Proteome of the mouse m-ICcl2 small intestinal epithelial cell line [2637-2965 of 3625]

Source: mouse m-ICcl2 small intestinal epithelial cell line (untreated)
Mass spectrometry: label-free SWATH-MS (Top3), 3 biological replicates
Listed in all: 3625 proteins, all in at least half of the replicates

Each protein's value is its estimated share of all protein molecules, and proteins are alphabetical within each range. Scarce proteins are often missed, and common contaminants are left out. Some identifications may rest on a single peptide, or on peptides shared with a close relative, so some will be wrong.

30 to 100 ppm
Aamdc (Mth938 domain-containing protein)
Abcb10 (ATP-binding cassette sub-family B member 10, mitochondrial)
Abhd11 (sn-1-specific diacylglycerol lipase ABHD11)
Abi1 (Abl interactor 1)
Adissp (Adipose-secreted signaling protein)
Ado (2-aminoethanethiol dioxygenase)
Adprh (ADP-ribosylhydrolase ARH1)
Aff1 (AF4/FMR2 family member 1)
Afg3l1 (Mitochondrial inner membrane m-AAA protease component AFG3L1)
Agpat1 (1-acyl-sn-glycerol-3-phosphate acyltransferase alpha)
Ahcyl2 (Putative adenosylhomocysteinase 3)
Ak4 (Adenylate kinase 4, mitochondrial)
Akr1e2 (1,5-anhydro-D-fructose reductase)
Alcam (CD166 antigen)
Alg2 (Alpha-1,3/1,6-mannosyltransferase ALG2)
Alg8 (Dolichyl pyrophosphate Glc1Man9GlcNAc2 alpha-1,3-glucosyltransferase)
Amdhd2 (N-acetylglucosamine-6-phosphate deacetylase)
Ampd2 (AMP deaminase 2)
Ankrd28 (Serine/threonine-protein phosphatase 6 regulatory ankyrin repeat subunit A)
Anln (Anillin)
Ap1m2 (AP-1 complex subunit mu-2)
Apoa4 (Apolipoprotein A-IV)
Aqr (RNA helicase aquarius)
Arfgap1 (ADP-ribosylation factor GTPase-activating protein 1)
Arl6ip1 (ADP-ribosylation factor-like protein 6-interacting protein 1)
Arpp19 (cAMP-regulated phosphoprotein 19)
Arrb1 (Beta-arrestin-1)
Asah2 (Neutral ceramidase)
Asap2 (Arf-GAP with SH3 domain, ANK repeat and PH domain-containing protein 2)
Ass1 (Argininosuccinate synthase)
Atad2 (ATPase family AAA domain-containing protein 2)
Atg7 (Ubiquitin-like modifier-activating enzyme ATG7)
Atp6v0c (V-type proton ATPase 16 kDa proteolipid subunit c)
Atp8b1 (Phospholipid-transporting ATPase IC)
Aup1 (Lipid droplet-regulating VLDL assembly factor AUP1)
Bacc1 (BPTF-associated chromatin complex component 1)
Bag3 (BAG family molecular chaperone regulator 3)
Bdh1 (D-beta-hydroxybutyrate dehydrogenase, mitochondrial)
Bid (BH3-interacting domain death agonist)
Bles03 (UPF0696 protein C11orf68 homolog)
Btnl1 (Butyrophilin-like protein 1)
Carm1 (Histone-arginine methyltransferase CARM1)
Casp6 (Caspase-6)
Casp7 (Caspase-7)
Ccdc124 (Coiled-coil domain-containing protein 124)
Ccdc9 (Coiled-coil domain-containing protein 9)
Ccdc93 (Coiled-coil domain-containing protein 93)
Cd74 (H-2 class II histocompatibility antigen gamma chain)
Cdh2 (Cadherin-2)
Cdhr2 (Cadherin-related family member 2)
Cdk5 (Cyclin-dependent kinase 5)
Cdk5rap3 (CDK5 regulatory subunit-associated protein 3)
Cdk9 (Cyclin-dependent kinase 9)
Ceacam1 (Cell adhesion molecule CEACAM1)
Cenpp (Centromere protein P)
Cers2 (Ceramide synthase 2)
Ces1d (Carboxylesterase 1D)
Ces2c (Acylcarnitine hydrolase)
Ces2e (Pyrethroid hydrolase Ces2e)
Chga (Chromogranin-A)
Cldn3 (Claudin-3)
Clns1a (Methylosome subunit pICln)
Cnot9 (CCR4-NOT transcription complex subunit 9)
Cnpy4 (Protein canopy homolog 4)
Col15a1 (Collagen alpha-1(XV) chain)
Col5a2 (Collagen alpha-2(V) chain)
Col6a1 (Collagen alpha-1(VI) chain)
Commd6 (COMM domain-containing protein 6)
Coq7 (NADPH-dependent 3-demethoxyubiquinone 3-hydroxylase, mitochondrial)
Coro2a (Coronin-2A)
Cox15 (Heme A synthase COX15)
Cox6a1 (Cytochrome c oxidase subunit 6A1, mitochondrial)
Cox7b (Cytochrome c oxidase subunit 7B, mitochondrial)
Cracd (Capping protein-inhibiting regulator of actin dynamics)
Csnk1d (Casein kinase I isoform delta)
Csrp2 (Cysteine and glycine-rich protein 2)
Ctsz (Cathepsin Z)
Cyb5r1 (NADH-cytochrome b5 reductase 1)
Cyp2b10 (Cytochrome P450 2B10)
Cyp2c29 (Cytochrome P450 2C29)
Cyp2d26 (Cytochrome P450 2D26)
Dab1 (Disabled homolog 1)
Dars2 (Aspartate--tRNA ligase, mitochondrial)
Dcaf8 (DDB1- and CUL4-associated factor 8)
Ddhd2 (Triacylglycerol hydrolase DDHD2)
Dnajb12 (DnaJ homolog subfamily B member 12)
Dnajb4 (DnaJ homolog subfamily B member 4)
Dnajc19 (Mitochondrial import inner membrane translocase subunit TIM14)
Dpp7 (Dipeptidyl peptidase 2)
Dpt (Dermatopontin)
Dpyd (Dihydropyrimidine dehydrogenase [NADP(+)])
Dsc2 (Desmocollin-2)
Dynll2 (Dynein light chain 2, cytoplasmic)
Dynlt1 (Dynein light chain Tctex-type 1)
Echdc2 (Enoyl-CoA hydratase domain-containing protein 2, mitochondrial)
Eea1 (Early endosome antigen 1)
Egfr (Epidermal growth factor receptor)
Eif2b1 (Translation initiation factor eIF2B subunit alpha)
Elac2 (Zinc phosphodiesterase ELAC protein 2)
Elp3 (Elongator complex protein 3)
Emc4 (ER membrane protein complex subunit 4)
Epn1 (Epsin-1)
Eps8l3 (Epidermal growth factor receptor kinase substrate 8-like protein 3)
Erg28 (Ergosterol biosynthetic protein 28 homolog)
Eri1 (3'-5' exoribonuclease 1)
Exosc4 (Exosome complex component RRP41)
Exosc7 (Exosome complex exonuclease RRP42)
Fahd2a (Oxaloacetate tautomerase Fahd2a, mitochondrial)
Fam83h (Protein FAM83H)
Farp1 (FERM, ARHGEF and pleckstrin domain-containing protein 1)
Fdft1 (Squalene synthase)
Fga (Fibrinogen alpha chain)
Fgb (Fibrinogen beta chain)
Fgg (Fibrinogen gamma chain)
Fhod1 (FH1/FH2 domain-containing protein 1)
Fkbp9 (Peptidyl-prolyl cis-trans isomerase FKBP9)
Gabpa (GA-binding protein alpha chain)
Galm (Galactose mutarotase)
Galnt1 (Polypeptide N-acetylgalactosaminyltransferase 1)
Glmp (Glycosylated lysosomal membrane protein)
Gmpr2 (GMP reductase 2)
Gpkow (G-patch domain and KOW motifs-containing protein)
Gtf2a2 (Transcription initiation factor IIA subunit 2)
Gtf2f2 (General transcription factor IIF subunit 2)
Guk1 (Guanylate kinase)
Gusb (Beta-glucuronidase)
Gys1 (Glycogen [starch] synthase, muscle)
Gzmg (Granzyme G)
H2-T3 (H-2 class I histocompatibility antigen, TLA(B) alpha chain)
H2ac21 (Histone H2A type 2-B)
Hdgfl2 (Hepatoma-derived growth factor-related protein 2)
Heatr3 (HEAT repeat-containing protein 3)
Hectd3 (E3 ubiquitin-protein ligase HECTD3)
Heph (Hephaestin)
Hmgn2 (Non-histone chromosomal protein HMG-17)
Hnf4a (Hepatocyte nuclear factor 4-alpha)
Hook1 (Protein Hook homolog 1)
Hopx (Homeodomain-only protein)
Hsd17b13 (17-beta-hydroxysteroid dehydrogenase 13)
Hsd17b7 (3-keto-steroid reductase/17-beta-hydroxysteroid dehydrogenase 7)
Hsdl1 (Inactive hydroxysteroid dehydrogenase-like protein 1)
Hspa1l (Heat shock 70 kDa protein 1-like)
Ier3ip1 (Immediate early response 3-interacting protein 1)
Inf2 (Inverted formin-2)
Iqgap2 (Ras GTPase-activating-like protein IQGAP2)
Isoc1 (Isochorismatase domain-containing protein 1)
Isy1 (Pre-mRNA-splicing factor ISY1 homolog)
Kank2 (KN motif and ankyrin repeat domain-containing protein 2)
Kif27 (Kinesin-like protein KIF27)
Klc1 (Kinesin light chain 1)
L2hgdh (L-2-hydroxyglutarate dehydrogenase, mitochondrial)
Lama4 (Laminin subunit alpha-4)
Ldb3 (LIM domain-binding protein 3)
Ldlr (Low-density lipoprotein receptor)
Lhpp (Phospholysine phosphohistidine inorganic pyrophosphate phosphatase)
Lipe (Hormone-sensitive lipase)
Lmf2 (Lipase maturation factor 2)
Lmod1 (Leiomodin-1)
Lnpk (Endoplasmic reticulum junction formation protein lunapark)
Lrpap1 (Alpha-2-macroglobulin receptor-associated protein)
Lsm12 (Protein LSM12)
Lsm14b (Protein LSM14 homolog B)
Lsr (Lipolysis-stimulated lipoprotein receptor)
Luzp1 (Leucine zipper protein 1)
Mapk13 (Mitogen-activated protein kinase 13)
Marchf5 (E3 ubiquitin-protein ligase MARCHF5)
Marcksl1 (MARCKS-related protein)
Mark2 (Serine/threonine-protein kinase MARK2)
Mfsd10 (Major facilitator superfamily domain-containing protein 10)
Mia3 (Transport and Golgi organization protein 1 homolog)
Micu1 (Calcium uptake protein 1, mitochondrial)
Mlf2 (Myeloid leukemia factor 2)
Mospd2 (Motile sperm domain-containing protein 2)
Mrpl10 (Large ribosomal subunit protein uL10m)
Mrpl14 (Large ribosomal subunit protein uL14m)
Mrpl20 (Large ribosomal subunit protein bL20m)
Mrpl3 (Large ribosomal subunit protein uL3m)
Mrps16 (Small ribosomal subunit protein bS16m)
Mrps18a (Large ribosomal subunit protein mL66)
Mrps21 (Small ribosomal subunit protein bS21m)
Mrps33 (Small ribosomal subunit protein mS33)
Naprt (Nicotinate phosphoribosyltransferase)
Ndufb2 (NADH dehydrogenase [ubiquinone] 1 beta subcomplex subunit 2, mitochondrial)
Ndufb3 (NADH dehydrogenase [ubiquinone] 1 beta subcomplex subunit 3)
Nmral1 (NmrA-like family domain-containing protein 1)
Nol7 (U3 small nucleolar RNA-associated protein NOL7)
Npl (N-acetylneuraminate lyase)
Nptn (Neuroplastin)
Nubp1 (Cytosolic Fe-S cluster assembly factor NUBP1)
Nudt3 (Diphosphoinositol polyphosphate phosphohydrolase 1)
Oard1 (ADP-ribose glycohydrolase OARD1)
Oas1a (2'-5'-oligoadenylate synthase 1A)
Ociad2 (OCIA domain-containing protein 2)
Olfm4 (Olfactomedin-4)
Oxa1l (Mitochondrial inner membrane protein OXA1L)
Pak1 (Serine/threonine-protein kinase PAK 1)
Pakap (PALM2-AKAP2 fusion protein)
Papola (Poly(A) polymerase alpha)
Pbld2 (Phenazine biosynthesis-like domain-containing protein 2)
Pdcd2 (Programmed cell death protein 2)
Pdk1 ([Pyruvate dehydrogenase (acetyl-transferring)] kinase isozyme 1, mitochondrial)
Pdlim1 (PDZ and LIM domain protein 1)
Pds5b (Sister chromatid cohesion protein PDS5 homolog B)
Phf5a (PHD finger-like domain-containing protein 5A)
Phldb1 (Pleckstrin homology-like domain family B member 1)
Pigk (GPI-anchor transamidase)
Pigr (Polymeric immunoglobulin receptor)
Pigt (GPI-anchor transamidase component PIGT)
Pigu (GPI-anchor transamidase component PIGU)
Pip4k2c (Phosphatidylinositol 5-phosphate 4-kinase type-2 gamma)
Plekha7 (Pleckstrin homology domain-containing family A member 7)
Plod2 (Procollagen-lysine,2-oxoglutarate 5-dioxygenase 2)
Pmvk (Phosphomevalonate kinase)
Podnl1 (Podocan-like protein 1)
Ppm1b (Protein phosphatase 1B)
Ppp1cc (Serine/threonine-protein phosphatase PP1-gamma catalytic subunit)
Ppp1r18 (Phostensin)
Ppp1r1b (Protein phosphatase 1 regulatory subunit 1B)
Ppp3r1 (Calcineurin subunit B type 1)
Ppp4r3a (Serine/threonine-protein phosphatase 4 regulatory subunit 3A)
Ppt1 (Palmitoyl-protein thioesterase 1)
Ppt2 (Lysosomal thioesterase PPT2)
Prelp (Prolargin)
Prim1 (DNA primase small subunit)
Prkar2b (cAMP-dependent protein kinase type II-beta regulatory subunit)
Prkca (Protein kinase C alpha type)
Prkra (Interferon-inducible double-stranded RNA-dependent protein kinase activator A)
Prph (Peripherin)
Prune1 (Exopolyphosphatase PRUNE1)
Psmb10 (Proteasome subunit beta type-10)
Psmb8 (Proteasome subunit beta type-8)
Pter (N-acetyltaurine hydrolase)
Ptgfrn (Prostaglandin F2 receptor negative regulator)
Ptk2 (Focal adhesion kinase 1)
Pum1 (Pumilio homolog 1)
Pzp (Pregnancy zone protein)
Q9CRC3 (UPF0235 protein C15orf40 homolog)
Rab25 (Ras-related protein Rab-25)
Rab3d (Ras-related protein Rab-3D)
Rabif (Guanine nucleotide exchange factor MSS4)
Rai14 (Ankycorbin)
Rap2b (Ras-related protein Rap-2b)
Rbbp9 (Serine hydrolase RBBP9)
Retreg3 (Reticulophagy regulator 3)
Rexo2 (Oligoribonuclease, mitochondrial)
Rhog (Rho-related GTP-binding protein RhoG)
Rhot1 (Mitochondrial Rho GTPase 1)
Rhot2 (Mitochondrial Rho GTPase 2)
Rmdn1 (Regulator of microtubule dynamics protein 1)
Rnf2 (E3 ubiquitin-protein ligase RING2)
Rpap2 (Putative RNA polymerase II subunit B1 CTD phosphatase Rpap2)
Rpl7l1 (Large ribosomal subunit protein uL30-like 1)
Rraga (Ras-related GTP-binding protein A)
Scg2 (Secretogranin-2)
Scyl2 (SCY1-like protein 2)
Setd3 (Actin-histidine N-methyltransferase)
Sf3b4 (Splicing factor 3B subunit 4)
Sh3glb2 (Endophilin-B2)
Siae (Sialate O-acetylesterase)
Skt (Sickle tail protein)
Slc26a3 (Chloride anion exchanger)
Slc30a7 (Zinc transporter 7)
Slc38a2 (Sodium-coupled neutral amino acid symporter 2)
Slc39a11 (Zinc transporter ZIP11)
Slc3a1 (Amino acid transporter heavy chain SLC3A1)
Slc43a2 (Large neutral amino acids transporter small subunit 4)
Slc44a2 (Choline transporter-like protein 2)
Slc5a1 (Sodium/glucose cotransporter 1)
Smap1 (Stromal membrane-associated protein 1)
Smap2 (Stromal membrane-associated protein 2)
Smim24 (Small integral membrane protein 24)
Smyd5 (Protein-lysine N-trimethyltransferase SMYD5)
Soat1 (Sterol O-acyltransferase 1)
Soat2 (Sterol O-acyltransferase 2)
Specc1 (Cytospin-B)
Spint1 (Kunitz-type protease inhibitor 1)
Spint2 (Kunitz-type protease inhibitor 2)
Ssu72 (RNA polymerase II subunit A C-terminal domain phosphatase SSU72)
St3gal4 (CMP-N-acetylneuraminate-beta-galactosamide-alpha-2,3-sialyltransferase 4)
Stam2 (Signal transducing adapter molecule 2)
Stk39 (STE20/SPS1-related proline-alanine-rich protein kinase)
Stx17 (Syntaxin-17)
Stx8 (Syntaxin-8)
Sumo2 (Small ubiquitin-related modifier 2)
Sun2 (SUN domain-containing protein 2)
Supt6h (Transcription elongation factor SPT6)
Supv3l1 (ATP-dependent RNA helicase SUPV3L1, mitochondrial)
Syap1 (Synapse-associated protein 1)
Tff3 (Trefoil factor 3)
Thoc1 (THO complex subunit 1)
Thoc6 (THO complex subunit 6 homolog)
Timm10 (Mitochondrial import inner membrane translocase subunit Tim10)
Timm10b (Mitochondrial import inner membrane translocase subunit Tim10 B)
Tiprl (TIP41-like protein)
Tmem120a (Transmembrane protein 120A)
Tmem205 (Transmembrane protein 205)
Tmem263 (Transmembrane protein 263)
Tmsb10 (Thymosin beta-10)
Tom1l2 (TOM1-like protein 2)
Tomm20 (Mitochondrial import receptor subunit TOM20 homolog)
Tpmt (Thiopurine S-methyltransferase)
Trappc2 (Trafficking protein particle complex subunit 2)
Trim47 (E3 ubiquitin-protein ligase TRIM47)
Trip13 (Pachytene checkpoint protein 2 homolog)
Tuba1c (Tubulin alpha-1C chain)
Txn2 (Thioredoxin, mitochondrial)
Ube2r2 (Ubiquitin-conjugating enzyme E2 R2)
Ubl5 (Ubiquitin-like protein 5)
Uchl1 (Ubiquitin carboxyl-terminal hydrolase isozyme L1)
Unc45a (Protein unc-45 homolog A)
Uqcc1 (Ubiquinol-cytochrome c reductase complex assembly factor 1)
Utp14a (U3 small nucleolar RNA-associated protein 14 homolog A)
Utp3 (Something about silencing protein 10)
Vac14 (Protein VAC14 homolog)
Vars2 (Valine--tRNA ligase, mitochondrial)
Vkorc1l1 (Vitamin K epoxide reductase complex subunit 1-like protein 1)
Vps37c (Vacuolar protein sorting-associated protein 37C)
Vwa1 (von Willebrand factor A domain-containing protein 1)
Wdr26 (WD repeat-containing protein 26)
Wdr3 (WD repeat-containing protein 3)
Wdr4 (tRNA (guanine-N(7)-)-methyltransferase non-catalytic subunit WDR4)
Yap1 (Transcriptional coactivator YAP1)
Yipf3 (Protein YIPF3)
Zc3h11a (Zinc finger CCCH domain-containing protein 11A)
Zc3h18 (Zinc finger CCCH domain-containing protein 18)
Zfr (Zinc finger RNA-binding protein)
Zg16 (Zymogen granule membrane protein 16)
Znf622 (Cytoplasmic 60S subunit biogenesis factor ZNF622)
Znf638 (Zinc finger protein 638)